**divIVA, Cell division protein DivIVA, Streptococcus pneumoniae**

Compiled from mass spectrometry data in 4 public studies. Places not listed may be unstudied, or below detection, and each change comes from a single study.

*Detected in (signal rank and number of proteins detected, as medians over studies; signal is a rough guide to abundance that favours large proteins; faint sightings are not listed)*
* cultured cells | no. 170 of 1200 (2 studies, 120 to 210)

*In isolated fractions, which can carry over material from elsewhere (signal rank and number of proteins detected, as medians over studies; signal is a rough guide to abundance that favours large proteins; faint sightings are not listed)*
* cultured cells, extracellular vesicles | no. 75 of 660 (1 study)

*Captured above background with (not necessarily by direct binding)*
* GpsB-FLAG pull-down vs untagged wild-type mock pull-down [anti-FLAG pull-downs from formaldehyde-crosslinked Streptococcus pneumoniae D39 cells grown in BHI medium]: 8.7-fold (n=3)